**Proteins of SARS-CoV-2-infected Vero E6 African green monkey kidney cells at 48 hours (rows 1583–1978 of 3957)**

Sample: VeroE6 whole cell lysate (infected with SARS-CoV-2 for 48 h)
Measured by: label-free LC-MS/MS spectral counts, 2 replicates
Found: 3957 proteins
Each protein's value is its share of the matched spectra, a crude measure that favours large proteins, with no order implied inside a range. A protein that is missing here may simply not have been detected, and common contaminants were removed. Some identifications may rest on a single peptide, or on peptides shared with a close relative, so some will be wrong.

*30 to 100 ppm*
cytochrome c oxidase subunit II (mitochondrion) (AOR40676.1); MHC class 1 protein (CZT87599.1); PREDICTED sister chromatid cohesion protein PDS5 homolog B isoform X1 (XP_007958285.1); PREDICTED serine\threonine-protein kinase DCLK1 isoform X1 (XP_007958306.1); PREDICTED dolichyl-phosphate beta-glucosyltransferase isoform X1 (XP_007958363.1); PREDICTED BTB\POZ domain-containing protein 3 isoform X1 (XP_007958404.1); PREDICTED exosome complex exonuclease RRP44 isoform X1 (XP_007958759.1); PREDICTED ribosome-binding protein 1 isoform X1 (XP_007958974.1); PREDICTED pachytene checkpoint protein 2 homolog (XP_007959283.1); PREDICTED dynein heavy chain 5, axonemal isoform X1 (XP_007959413.1); PREDICTED 39S ribosomal protein L24, mitochondrial (XP_007959458.1); PREDICTED hydroxymethylglutaryl-CoA synthase, cytoplasmic (XP_007959697.1); PREDICTED PIN2\TERF1-interacting telomerase inhibitor 1 (XP_007959848.1); PREDICTED RNA-binding protein with multiple splicing isoform X1 (XP_007960275.1); PREDICTED proline synthase co-transcribed bacterial homolog protein (XP_007960363.1); PREDICTED high mobility group protein B3 (XP_007961289.1); PREDICTED sphingosine-1-phosphate lyase 1 (XP_007961338.1); PREDICTED transcription factor A, mitochondrial (XP_007961591.1); PREDICTED protocadherin-15 isoform X7 (XP_007961623.1); PREDICTED ATPase family AAA domain-containing protein 1 (XP_007961658.1); PREDICTED protein unc-93 homolog B1 (XP_007961677.1); PREDICTED LOW QUALITY PROTEIN PDZ and LIM domain protein 1 (XP_007961829.1); PREDICTED golgi-specific brefeldin A-resistance guanine nucleotide exchange factor 1 isoform X1 (XP_007962144.1); PREDICTED NHL repeat-containing protein 2 isoform X1 (XP_007962314.1); PREDICTED NADH dehydrogenase [ubiquinone] flavoprotein 1, mitochondrial (XP_007962396.1); PREDICTED rab11 family-interacting protein 2 isoform X2 (XP_007962419.1); PREDICTED SEC23-interacting protein isoform X1 (XP_007962455.1); PREDICTED 28S ribosomal protein S6, mitochondrial (XP_007962487.1); PREDICTED janus kinase and microtubule-interacting protein 3 isoform X1 (XP_007962644.1); PREDICTED MKI67 FHA domain-interacting nucleolar phosphoprotein (XP_007962841.1).
PREDICTED nebulin (XP_007963149.1); PREDICTED glycerol-3-phosphate dehydrogenase, mitochondrial isoform X1 (XP_007963192.1); PREDICTED cytoplasmic dynein 1 intermediate chain 2 isoform X1 (XP_007963528.1); PREDICTED alkyldihydroxyacetonephosphate synthase, peroxisomal isoform X1 (XP_007963635.1); PREDICTED titin isoform X7 (XP_007963674.1); PREDICTED LOW QUALITY PROTEIN fibrous sheath-interacting protein 2 (XP_007963762.1); PREDICTED zinc finger CCCH domain-containing protein 15 (XP_007963763.1); PREDICTED E3 ubiquitin-protein ligase listerin isoform X1 (XP_007963944.1); PREDICTED peptidyl-prolyl cis-trans isomerase-like 3 (XP_007964002.1); PREDICTED CASP8 and FADD-like apoptosis regulator isoform X1 (XP_007964016.1); PREDICTED cytochrome P450 20A1 isoform X1 (XP_007964102.1); PREDICTED eukaryotic translation initiation factor 4E type 2 isoform X1 (XP_007964852.1); PREDICTED PERQ amino acid-rich with GYF domain-containing protein 2 isoform X1 (XP_007964860.1); PREDICTED NADH dehydrogenase [ubiquinone] 1 alpha subcomplex subunit 10, mitochondrial isoform X1 (XP_007965067.1); PREDICTED LOW QUALITY PROTEIN chloride intracellular channel protein 6 (XP_007965490.1); PREDICTED probable ATP-dependent RNA helicase DDX47 (XP_007965900.1); PREDICTED putative deoxyribose-phosphate aldolase (XP_007965965.1); PREDICTED LOW QUALITY PROTEIN eukaryotic initiation factor 4A-III-like (XP_007966182.1); PREDICTED 28S ribosomal protein S35, mitochondrial isoform X1 (XP_007966223.1); PREDICTED tyrosine--tRNA ligase, mitochondrial (XP_007966325.1); PREDICTED DNA polymerase epsilon subunit 3 (XP_007966542.1); PREDICTED polypyrimidine tract-binding protein 3 isoform X1 (XP_007966593.1); PREDICTED E3 ubiquitin-protein ligase BRE1A (XP_007966745.1); PREDICTED glyoxylate reductase\hydroxypyruvate reductase isoform X1 (XP_007966900.1); PREDICTED dual specificity testis-specific protein kinase 1 (XP_007967016.1); PREDICTED nucleolar protein 6 isoform X1 (XP_007967181.1); PREDICTED very low-density lipoprotein receptor isoform X1 (XP_007967566.1); PREDICTED U4\U6 small nuclear ribonucleoprotein Prp4 (XP_007968135.1); PREDICTED thymosin beta-10 (XP_007968229.1); PREDICTED dynein heavy chain 6, axonemal isoform X1 (XP_007968234.1).
PREDICTED succinyl-CoA ligase (XP_007968242.1); PREDICTED polyadenylate-binding protein-interacting protein 2B isoform X2 (XP_007968476.1); PREDICTED protein FAM136A (XP_007968509.1); PREDICTED COMM domain-containing protein 1 isoform X1 (XP_007968682.1); PREDICTED B-cell lymphoma\leukemia 11A isoform X6 (XP_007968728.1); PREDICTED lanosterol synthase isoform X1 (XP_007968910.1); PREDICTED pericentrin isoform X1 (XP_007969017.1); PREDICTED atlastin-2 isoform X1 (XP_007969094.1); PREDICTED HEAT repeat-containing protein 5B isoform X4 (XP_007969140.1); PREDICTED BRCA1-A complex subunit BRE isoform X1 (XP_007969275.1); PREDICTED uncharacterized protein LOC103220594 (XP_007969315.1); PREDICTED protein Mpv17 isoform X3 (XP_007969332.1); PREDICTED transmembrane protein 214 (XP_007969380.1); PREDICTED apolipoprotein B-100 (XP_007969543.1); PREDICTED tetratricopeptide repeat protein 21A isoform X1 (XP_007969914.1); PREDICTED TPR and ankyrin repeat-containing protein 1 isoform X1 (XP_007969999.1); PREDICTED 60S ribosomal protein L29-like, partial (XP_007970025.1); PREDICTED collagen alpha-1(XVIII) chain (XP_007970128.1); PREDICTED protein kinase C iota type (XP_007970407.1); PREDICTED serine\threonine-protein kinase ICK isoform X1 (XP_007970428.1); PREDICTED NADH dehydrogenase [ubiquinone] iron-sulfur protein 4, mitochondrial (XP_007970441.1); PREDICTED 60S ribosomal protein L7-like 1 isoform X1 (XP_007970729.1); PREDICTED kinesin-like protein KIF6 isoform X4 (XP_007970896.1); PREDICTED peptidyl-prolyl cis-trans isomerase FKBP5 (XP_007971022.1); PREDICTED U1 small nuclear ribonucleoprotein C isoform X1 (XP_007971067.1); PREDICTED inositol 1,4,5-trisphosphate receptor type 3 (XP_007971109.1); PREDICTED tapasin isoform X1 (XP_007971136.1); PREDICTED U6 snRNA-associated Sm-like protein LSm2 (XP_007971277.1); PREDICTED valine--tRNA ligase, mitochondrial isoform X1 (XP_007971374.1); PREDICTED flotillin-1 isoform X1 (XP_007971393.1).
PREDICTED phenylalanine--tRNA ligase, mitochondrial isoform X1 (XP_007971984.1); PREDICTED mothers against decapentaplegic homolog 4 isoform X1 (XP_007972174.1); PREDICTED microtubule-associated serine\threonine-protein kinase 4 isoform X1 (XP_007972378.1); PREDICTED desmocollin-1 isoform X1 (XP_007972563.1); PREDICTED mitochondrial enolase superfamily member 1 (XP_007972688.1); PREDICTED protein SOGA2 isoform X1 (XP_007972828.1); PREDICTED nucleoporin SEH1 isoform X1 (XP_007972921.1); PREDICTED 39S ribosomal protein L11, mitochondrial (XP_007972970.1); PREDICTED crk-like protein (XP_007973127.1); PREDICTED ran-specific GTPase-activating protein isoform X1 (XP_007973190.1); PREDICTED THO complex subunit 5 homolog isoform X1 (XP_007973528.1); PREDICTED ras and Rab interactor 1 isoform X1 (XP_007974081.1); PREDICTED alpha-N-acetylgalactosaminidase isoform X1 (XP_007974136.1); PREDICTED bromodomain-containing protein 1 isoform X1 (XP_007974328.1); PREDICTED LOW QUALITY PROTEIN heat shock 70 kDa protein 6 (XP_007974583.1); PREDICTED NADH dehydrogenase [ubiquinone] iron-sulfur protein 2, mitochondrial (XP_007974601.1); PREDICTED nestin (XP_007974923.1); PREDICTED ras GTPase-activating-like protein IQGAP3 isoform X1 (XP_007974974.1); PREDICTED ras GTPase-activating-like protein IQGAP3 isoform X3 (XP_007974976.1); PREDICTED LOW QUALITY PROTEIN rho guanine nucleotide exchange factor 2 (XP_007974991.1); PREDICTED ras-related protein Rab-13 (XP_007975207.1); PREDICTED acyl-coenzyme A thioesterase THEM4 isoform X1 (XP_007975342.1); PREDICTED WD repeat-containing protein 3 (XP_007975580.1); PREDICTED GTPase NRas (XP_007975659.1); PREDICTED cold shock domain-containing protein E1 isoform X1 (XP_007975660.1); PREDICTED rho-related GTP-binding protein RhoC (XP_007975732.1); PREDICTED protein Wnt-2b (XP_007975735.1); PREDICTED ras GTPase-activating protein 1 isoform X1 (XP_007975769.1); PREDICTED choline\ethanolaminephosphotransferase 1 isoform X1 (XP_007975793.1); PREDICTED formin-binding protein 1-like isoform X1 (XP_007976110.1).
PREDICTED endophilin-B1 isoform X1 (XP_007976257.1); PREDICTED splicing factor 3B subunit 2 isoform X1 (XP_007976539.1); PREDICTED thioredoxin domain-containing protein 12 (XP_007976950.1); PREDICTED epidermal growth factor receptor substrate 15 isoform X1 (XP_007976958.1); PREDICTED leucyl-cystinyl aminopeptidase (XP_007977435.1); PREDICTED CAAX prenyl protease 1 homolog isoform X2 (XP_007977466.1); PREDICTED peptidyl-prolyl cis-trans isomerase E isoform X1 (XP_007977499.1); PREDICTED histone deacetylase 1 isoform X1 (XP_007977777.1); PREDICTED lysine-specific histone demethylase 1A isoform X1 (XP_007978286.1); PREDICTED cytosolic acyl coenzyme A thioester hydrolase isoform X1 (XP_007978965.1); PREDICTED ubiquilin-4 (XP_007979315.1); PREDICTED phosphorylase b kinase gamma catalytic chain, skeletal muscle\heart isoform isoform X1 (XP_007979442.1); PREDICTED probable ATP-dependent RNA helicase DDX56 (XP_007979618.1); PREDICTED synaptobrevin homolog YKT6 isoform X1 (XP_007979647.1); PREDICTED peptidyl-prolyl cis-trans isomerase FKBP9 isoform X1 (XP_007979845.1); PREDICTED BET1 homolog (XP_007980330.1); PREDICTED armadillo repeat-containing protein 10 isoform X1 (XP_007980614.1); PREDICTED mitochondrial-processing peptidase subunit beta isoform X1 (XP_007980658.1); PREDICTED V-type proton ATPase 16 kDa proteolipid subunit (XP_007981011.1); PREDICTED zinc finger CCCH-type antiviral protein 1-like (XP_007981279.1); PREDICTED zinc finger CCCH-type antiviral protein 1 isoform X2 (XP_007981282.1); PREDICTED putative RNA-binding protein Luc7-like 2 isoform X2 (XP_007981297.1); PREDICTED cullin-1 (XP_007981535.1); PREDICTED 5'-AMP-activated protein kinase subunit gamma-2 isoform X1 (XP_007981725.1); PREDICTED nucleolar MIF4G domain-containing protein 1 (XP_007981806.1); PREDICTED phosphatidylinositide phosphatase SAC1 isoform X1 (XP_007982119.1); PREDICTED putative ATP-dependent RNA helicase DHX30 isoform X1 (XP_007982246.1); PREDICTED mitochondrial import inner membrane translocase subunit TIM16 (XP_007982410.1); PREDICTED LOW QUALITY PROTEIN putative oxidoreductase GLYR1 (XP_007982801.1); PREDICTED ERC protein 2 isoform X1 (XP_007982826.1).
PREDICTED dynein heavy chain 12, axonemal isoform X1 (XP_007982893.1); PREDICTED periplakin (XP_007982897.1); PREDICTED UPF0764 protein C16orf89 homolog (XP_007982976.1); PREDICTED NEDD8-activating enzyme E1 catalytic subunit isoform X1 (XP_007983127.1); PREDICTED LIM and cysteine-rich domains protein 1 (XP_007983282.1); PREDICTED 28S ribosomal protein S25, mitochondrial (XP_007983527.1); PREDICTED poly(A)-specific ribonuclease PARN (XP_007984527.1); PREDICTED A-kinase anchor protein 6 isoform X1 (XP_007984622.1); PREDICTED multidrug resistance-associated protein 1 isoform X1 (XP_007984742.1); PREDICTED pinin (XP_007984743.1); PREDICTED L-2-hydroxyglutarate dehydrogenase, mitochondrial isoform X1 (XP_007984831.1); PREDICTED 40S ribosomal protein S15a isoform X3 (XP_007984878.1); PREDICTED glucosamine 6-phosphate N-acetyltransferase (XP_007984900.1); PREDICTED UPF0505 protein C16orf62 homolog isoform X1 (XP_007985158.1); PREDICTED uncharacterized protein LOC103229223 (XP_007985282.1); PREDICTED RNA-binding protein 25 (XP_007985381.1); PREDICTED translation initiation factor eIF-2B subunit beta (XP_007985485.1); PREDICTED probable ergosterol biosynthetic protein 28 (XP_007985540.1); PREDICTED THUMP domain-containing protein 1 (XP_007985595.1); PREDICTED centrosomal protein of 128 kDa isoform X1 (XP_007985665.1); PREDICTED protein sel-1 homolog 1 (XP_007985687.1); PREDICTED cleavage and polyadenylation specificity factor subunit 2 isoform X1 (XP_007985819.1); PREDICTED ubiquitin thioesterase OTUB2 (XP_007985871.1); PREDICTED 6.8 kDa mitochondrial proteolipid isoform X1 (XP_007986151.1); PREDICTED uncharacterized protein LOC103229864 (XP_007986275.1); PREDICTED kinesin light chain 1 (XP_007986315.1); PREDICTED dynein heavy chain 14, axonemal isoform X1 (XP_007986493.1); PREDICTED sphingolipid delta(4)-desaturase DES1 (XP_007986532.1); PREDICTED protein spinster homolog 1 isoform X2 (XP_007986969.1); PREDICTED 60S ribosomal protein L10-like (XP_007987216.1).
PREDICTED ubiquitin carboxyl-terminal hydrolase isozyme L5 isoform X1 (XP_007987296.1); PREDICTED TRMT1-like protein isoform X1 (XP_007987365.1); PREDICTED protein Niban (XP_007987391.1); PREDICTED centrosome-associated protein 350 isoform X1 (XP_007987505.1); PREDICTED serine\threonine-protein phosphatase 4 catalytic subunit (XP_007987661.1); PREDICTED SUN domain-containing ossification factor isoform X1 (XP_007987682.1); PREDICTED 39S ribosomal protein L49, mitochondrial (XP_007987907.1); PREDICTED ras-related protein Rab-4A isoform X1 (XP_007987928.1); PREDICTED CDP-diacylglycerol--inositol 3-phosphatidyltransferase isoform X1 (XP_007987952.1); PREDICTED translin-associated protein X (XP_007987989.1); PREDICTED ubiquitin-like protein fubi and ribosomal protein S30 (XP_007988009.1); PREDICTED uncharacterized protein LOC103230782 isoform X1 (XP_007988020.1); PREDICTED mitochondrial import receptor subunit TOM20 homolog isoform X1 (XP_007988030.1); PREDICTED tubulin-specific chaperone E isoform X1 (XP_007988043.1); PREDICTED adenylosuccinate synthetase isozyme 2 (XP_007988193.1); PREDICTED apoptotic chromatin condensation inducer in the nucleus isoform X1 (XP_007989012.1); PREDICTED eukaryotic translation initiation factor 1A, X-chromosomal (XP_007989447.1); PREDICTED peroxiredoxin-4 isoform X4 (XP_007989487.1); PREDICTED apolipoprotein O (XP_007989497.1); PREDICTED LOW QUALITY PROTEIN melanoma-associated antigen B5 (XP_007989522.1); PREDICTED ribosomal biogenesis protein LAS1L isoform X1 (XP_007990104.1); PREDICTED ATP-binding cassette sub-family B member 7, mitochondrial isoform X1 (XP_007990294.1); PREDICTED magnesium transporter protein 1 (XP_007990324.1); PREDICTED alanine aminotransferase 2 isoform X1 (XP_007990329.1); PREDICTED cleavage stimulation factor subunit 2 isoform X1 (XP_007990440.1); PREDICTED PHD finger protein 6 isoform X1 (XP_007990931.1); PREDICTED cyclic nucleotide-gated olfactory channel (XP_007991192.1); PREDICTED structural maintenance of chromosomes protein 1A (XP_007991463.1); PREDICTED B-cell receptor-associated protein 31 (XP_007991493.1); PREDICTED alpha-ketoglutarate-dependent dioxygenase FTO isoform X1 (XP_007991498.1).
PREDICTED splicing factor 1 isoform X2 (XP_007991630.1); PREDICTED glycogen phosphorylase, muscle form (XP_007991745.1); PREDICTED RNA-binding protein NOB1 (XP_007991986.1); PREDICTED solute carrier family 22 member 11 isoform X2 (XP_007991990.1); PREDICTED tRNA methyltransferase 112 homolog (XP_007992138.1); PREDICTED glycine cleavage system H protein, mitochondrial isoform X2 (XP_007992368.1); PREDICTED 1-phosphatidylinositol 4,5-bisphosphate phosphodiesterase gamma-2 isoform X1 (XP_007992373.1); PREDICTED NADH dehydrogenase [ubiquinone] iron-sulfur protein 7, mitochondrial isoform X1 (XP_007992791.1); PREDICTED lamin-B2 isoform X2 (XP_007992867.1); PREDICTED uncharacterized protein C11orf95 homolog isoform X1 (XP_007992884.1); PREDICTED 39S ribosomal protein L4, mitochondrial isoform X2 (XP_007993405.1); PREDICTED transcription activator BRG1 isoform X1 (XP_007993454.1); PREDICTED UV excision repair protein RAD23 homolog A isoform X1 (XP_007993644.1); PREDICTED LOW QUALITY PROTEIN metastasis-associated protein MTA2 (XP_007993698.1); PREDICTED acetolactate synthase-like protein isoform X1 (XP_007993757.1); PREDICTED ras-related protein Rab-8A (XP_007993822.1); PREDICTED epidermal growth factor receptor substrate 15-like 1 isoform X1 (XP_007993831.1); PREDICTED calcium homeostasis endoplasmic reticulum protein isoform X1 (XP_007993844.1); PREDICTED plasmalemma vesicle-associated protein (XP_007993911.1); PREDICTED U6 snRNA-associated Sm-like protein LSm4 (XP_007993980.1); PREDICTED SURP and G-patch domain-containing protein 2 isoform X1 (XP_007994046.1); PREDICTED UPF0556 protein C19orf10 homolog (XP_007994242.1); PREDICTED LOW QUALITY PROTEIN 40S ribosomal protein S4-like (XP_007994440.1); PREDICTED bifunctional ATP-dependent dihydroxyacetone kinase\FAD-AMP lyase (cyclizing) isoform X1 (XP_007994464.1); PREDICTED membrane-spanning 4-domains subfamily A member 5 (XP_007995074.1); PREDICTED branched-chain-amino-acid aminotransferase, mitochondrial isoform X3 (XP_007995660.1); PREDICTED trans-1,2-dihydrobenzene-1,2-diol dehydrogenase (XP_007995666.1); PREDICTED 40S ribosomal protein S11 (XP_007995758.1); PREDICTED carnitine O-palmitoyltransferase 1, brain isoform, partial (XP_007995784.1); PREDICTED NACHT, LRR and PYD domains-containing protein 7 isoform X1 (XP_007996296.1).
PREDICTED hsp70-binding protein 1 (XP_007996322.1); PREDICTED echinoderm microtubule-associated protein-like 2 (XP_007996695.1); PREDICTED uncharacterized protein KIAA1211 homolog isoform X2 (XP_007996838.1); PREDICTED serum albumin (XP_007997053.1); PREDICTED lysosome membrane protein 2 (XP_007997136.1); PREDICTED glycerol-3-phosphate acyltransferase 3 isoform X1 (XP_007997305.1); PREDICTED tyrosine-protein phosphatase non-receptor type 13 isoform X1 (XP_007997345.1); PREDICTED eukaryotic translation initiation factor 4E isoform X1 (XP_007997522.1); PREDICTED phosphatidylglycerophosphatase and protein-tyrosine phosphatase 1 (XP_007997553.1); PREDICTED CDGSH iron-sulfur domain-containing protein 2 (XP_007997608.1); PREDICTED 60S ribosomal protein L34 (XP_007997679.1); PREDICTED calcium\calmodulin-dependent protein kinase type II subunit delta isoform X2 (XP_007997809.1); PREDICTED heat shock 70 kDa protein 4L (XP_007997948.1); PREDICTED transcription elongation factor A protein 1 isoform X1 (XP_007998836.1); PREDICTED aspartyl\asparaginyl beta-hydroxylase isoform X1 (XP_007998916.1); PREDICTED COP9 signalosome complex subunit 5 (XP_007998988.1); PREDICTED brefeldin A-inhibited guanine nucleotide-exchange protein 1 isoform X1 (XP_007998990.1); PREDICTED translocating chain-associated membrane protein 1 (XP_007999034.1); PREDICTED receptor-interacting serine\threonine-protein kinase 2 isoform X2 (XP_007999229.1); PREDICTED cytochrome c oxidase subunit 6C (XP_007999380.1); PREDICTED COMM domain-containing protein 9 isoform X1 (XP_007999965.1); PREDICTED 5-oxoprolinase (XP_008000064.1); PREDICTED vacuolar protein sorting-associated protein 28 homolog (XP_008000122.1); PREDICTED ADP-sugar pyrophosphatase (XP_008000454.1); PREDICTED signal transducing adapter molecule 1 isoform X1 (XP_008000596.1); PREDICTED COMM domain-containing protein 3 (XP_008000666.1); PREDICTED abl interactor 1 isoform X1 (XP_008000769.1); PREDICTED enhancer of polycomb homolog 1 isoform X1 (XP_008000916.1); PREDICTED twinfilin-1 isoform X1 (XP_008001131.1); PREDICTED la-related protein 4 isoform X1 (XP_008001411.1).
PREDICTED calcium-binding and coiled-coil domain-containing protein 1 isoform X1 (XP_008001669.1); PREDICTED SLIT-ROBO Rho GTPase-activating protein 1 isoform X1 (XP_008002082.1); PREDICTED calponin-2 (XP_008002341.1); PREDICTED 60S ribosomal protein L32 (XP_008002347.1); PREDICTED nucleoporin Nup37 isoform X1 (XP_008002628.1); PREDICTED coiled-coil domain-containing protein 63 (XP_008002908.1); PREDICTED acyl-CoA dehydrogenase family member 10 isoform X1 (XP_008002928.1); PREDICTED N-alpha-acetyltransferase 25, NatB auxiliary subunit isoform X1 (XP_008002959.1); PREDICTED tyrosine-protein phosphatase non-receptor type 11 isoform X1 (XP_008002974.1); PREDICTED 60S ribosomal protein L39 (XP_008003067.1); PREDICTED paxillin isoform X2 (XP_008003115.1); PREDICTED dynein light chain 1, cytoplasmic (XP_008003135.1); PREDICTED diablo homolog, mitochondrial isoform X1 (XP_008003212.1); PREDICTED translation initiation factor eIF-2B subunit alpha (XP_008003323.1); PREDICTED acetoacetyl-CoA synthetase isoform X1 (XP_008003379.1); PREDICTED anaphase-promoting complex subunit 7 (XP_008003586.1); PREDICTED negative elongation factor B (XP_008003674.1); PREDICTED NADPH-dependent diflavin oxidoreductase 1 isoform X1 (XP_008003695.1); PREDICTED endothelial differentiation-related factor 1 (XP_008003758.1); PREDICTED protein PRRC2B isoform X1 (XP_008004087.1); PREDICTED serine\threonine-protein phosphatase 2A activator isoform X1 (XP_008004174.1); PREDICTED nucleoporin NUP188 homolog isoform X1 (XP_008004190.1); PREDICTED actin-related protein 2\3 complex subunit 5-like protein (XP_008004461.1); PREDICTED phosphoacetylglucosamine mutase isoform X1 (XP_008004645.1); PREDICTED LOW QUALITY PROTEIN eukaryotic translation initiation factor 1-like (XP_008004853.1); PREDICTED nucleoporin Nup43 (XP_008004871.1); PREDICTED vacuolar protein sorting-associated protein VTA1 homolog isoform X1 (XP_008005028.1); PREDICTED golgi-associated PDZ and coiled-coil motif-containing protein isoform X1 (XP_008005419.1); PREDICTED ribosome production factor 2 homolog isoform X1 (XP_008005509.1); PREDICTED nesprin-1 isoform X1 (XP_008005794.1).
PREDICTED dynein light chain Tctex-type 1 isoform X1 (XP_008005902.1); PREDICTED constitutive coactivator of peroxisome proliferator-activated receptor gamma isoform X1 (XP_008006087.1); PREDICTED 28S ribosomal protein S5, mitochondrial (XP_008006122.1); PREDICTED tripeptidyl-peptidase 1 (XP_008006630.1); PREDICTED ribose-5-phosphate isomerase isoform X2 (XP_008006657.1); PREDICTED U2 snRNP-associated SURP motif-containing protein isoform X1 (XP_008007026.1); PREDICTED propionyl-CoA carboxylase beta chain, mitochondrial (XP_008007235.1); PREDICTED signal recognition particle receptor subunit beta (XP_008007273.1); PREDICTED serotransferrin isoform X1 (XP_008007275.1); PREDICTED LOW QUALITY PROTEIN cartilage-associated protein (XP_008007581.1); PREDICTED eukaryotic initiation factor 4A-II isoform X2 (XP_008007669.1); PREDICTED transferrin receptor protein 1 isoform X2 (XP_008007870.1); PREDICTED 60S ribosomal protein L35a isoform X1 (XP_008007896.1); PREDICTED putative uncharacterized protein FLJ22184 (XP_008007980.1); PREDICTED proline-, glutamic acid- and leucine-rich protein 1 (XP_008008119.1); PREDICTED thioredoxin domain-containing protein 17 (XP_008008233.1); PREDICTED transmembrane protein 256 (XP_008008330.1); PREDICTED mannose-P-dolichol utilization defect 1 protein isoform X1 (XP_008008358.1); PREDICTED fatty aldehyde dehydrogenase isoform X1 (XP_008008818.1); PREDICTED polymerase delta-interacting protein 2 (XP_008008966.1); PREDICTED GPI transamidase component PIG-S (XP_008008982.1); PREDICTED Golgi SNAP receptor complex member 1 isoform X1 (XP_008009132.1); PREDICTED spermatogenesis-associated protein 20 isoform X1 (XP_008009670.1); PREDICTED canalicular multispecific organic anion transporter 2 isoform X1 (XP_008009692.1); PREDICTED septin-9 isoform X4 (XP_008009785.1); PREDICTED bifunctional arginine demethylase and lysyl-hydroxylase JMJD6 (XP_008009809.1); PREDICTED ubiquitin-conjugating enzyme E2 O isoform X1 (XP_008009827.1); PREDICTED exocyst complex component 7 isoform X1 (XP_008009873.1); PREDICTED cAMP-dependent protein kinase type I-alpha regulatory subunit (XP_008010178.1); PREDICTED nucleolar protein 11 isoform X1 (XP_008010201.1).
PREDICTED Golgi SNAP receptor complex member 2 isoform X1 (XP_008010414.1); PREDICTED glial fibrillary acidic protein isoform X1 (XP_008010564.1); PREDICTED tubulin gamma-1 chain (XP_008010810.1); PREDICTED bifunctional coenzyme A synthase isoform X1 (XP_008010816.1); PREDICTED alpha-N-acetylglucosaminidase (XP_008010821.1); PREDICTED V-type proton ATPase 116 kDa subunit a isoform 1 isoform X1 (XP_008010823.1); PREDICTED keratin, type I cytoskeletal 20 (XP_008010952.1); PREDICTED secernin-2 isoform X1 (XP_008011149.1); PREDICTED vacuolar-sorting protein SNF8 (XP_008011226.1); PREDICTED regulatory-associated protein of mTOR isoform X1 (XP_008011388.1); PREDICTED 7-dehydrocholesterol reductase isoform X1 (XP_008011618.1); PREDICTED probable ATP-dependent RNA helicase DDX43 isoform X1 (XP_008011682.1); PREDICTED sal-like protein 4 isoform X1 (XP_008012098.1); PREDICTED mucosa-associated lymphoid tissue lymphoma translocation protein 1 isoform X1 (XP_008012141.1); PREDICTED ferrochelatase, mitochondrial isoform X1 (XP_008012173.1); PREDICTED dolichol-phosphate mannosyltransferase subunit 1 (XP_008012281.1); PREDICTED AP-3 complex subunit sigma-1 isoform X1 (XP_008012381.1); PREDICTED tyrosine-protein phosphatase non-receptor type 1 (XP_008012429.1); PREDICTED sorting nexin-2 isoform X1 (XP_008012439.1); PREDICTED DNA repair protein RAD50 isoform X1 (XP_008012553.1); PREDICTED septin-8 isoform X1 (XP_008012579.1); PREDICTED SH3 and multiple ankyrin repeat domains protein 2 isoform X1 (XP_008012829.1); PREDICTED transcriptional activator protein Pur-alpha isoform X1 (XP_008012848.1); PREDICTED HMG domain-containing protein 3 isoform X1 (XP_008013150.1); PREDICTED nucleolar protein 16 (XP_008013561.1); PREDICTED transmembrane emp24 domain-containing protein 9 (XP_008013656.1); PREDICTED 5-phosphohydroxy-L-lysine phospho-lyase isoform X1 (XP_008013672.1); PREDICTED heterogeneous nuclear ribonucleoprotein A\B (XP_008013677.1); PREDICTED LDLR chaperone MESD (XP_008013849.1); PREDICTED unconventional myosin-IXa isoform X1 (XP_008014218.1).
PREDICTED SKI family transcriptional corepressor 1 isoform X1 (XP_008014328.1); PREDICTED very-long-chain (3R)-3-hydroxyacyl-[acyl-carrier protein] dehydratase 3 (XP_008014416.1); PREDICTED src substrate cortactin isoform X1 (XP_008014457.1); PREDICTED transient receptor potential cation channel subfamily M member 7 isoform X1 (XP_008014811.1); PREDICTED COP9 signalosome complex subunit 2 isoform X2 (XP_008014835.1); PREDICTED EH domain-containing protein 4 (XP_008015119.1); PREDICTED protein FAM98B (XP_008015284.1); PREDICTED intron-binding protein aquarius isoform X1 (XP_008015313.1); PREDICTED eukaryotic translation initiation factor 3 subunit J (XP_008015605.1); PREDICTED probable phospholipid-transporting ATPase VD isoform X1 (XP_008015668.1); PREDICTED sister chromatid cohesion protein PDS5 homolog A (XP_008015790.1); PREDICTED ADP-ribosyl cyclase 2 (XP_008016039.1); PREDICTED beta-catenin-like protein 1 (XP_008016053.1); PREDICTED LOW QUALITY PROTEIN peroxisomal acyl-coenzyme A oxidase 3 (XP_008016208.1); PREDICTED huntingtin (XP_008016253.1); PREDICTED ATP synthase subunit e, mitochondrial (XP_008016393.1); PREDICTED claudin-4 (XP_008016522.1); PREDICTED thioredoxin-related transmembrane protein 4 (XP_008016607.1); PREDICTED protein CASP isoform X5 (XP_008016633.1); PREDICTED ras-related C3 botulinum toxin substrate 1 isoform X1 (XP_008016921.1); PREDICTED fascin (XP_008016964.1); PREDICTED SUN domain-containing protein 1 isoform X1 (XP_008017094.1); PREDICTED B-cell CLL\lymphoma 9 protein isoform X1 (XP_008017533.1); PREDICTED trypsin-2-like isoform X1 (XP_008017919.1); PREDICTED olfactory receptor 51F2-like (XP_008018124.1); PREDICTED arf-GAP with Rho-GAP domain, ANK repeat and PH domain-containing protein 1 isoform X1 (XP_008018223.1); PREDICTED ras-related protein Rab-6A isoform X1 (XP_008018301.1); PREDICTED methylosome subunit pICln (XP_008018442.1); PREDICTED transmembrane protein 126A (XP_008018528.1); PREDICTED GDP-fucose protein O-fucosyltransferase 1 isoform X1 (XP_008018633.1).
PREDICTED kinesin-like protein KIF3B (XP_008018660.1); PREDICTED double-strand break repair protein MRE11A isoform X1 (XP_008018757.1); PREDICTED acetyl-CoA acetyltransferase, mitochondrial (XP_008018937.1); PREDICTED radixin isoform X1 (XP_008018968.1); PREDICTED poly (XP_008019944.1); YP_009725302.1 from Severe acute respiratory syndrome coronavirus 2.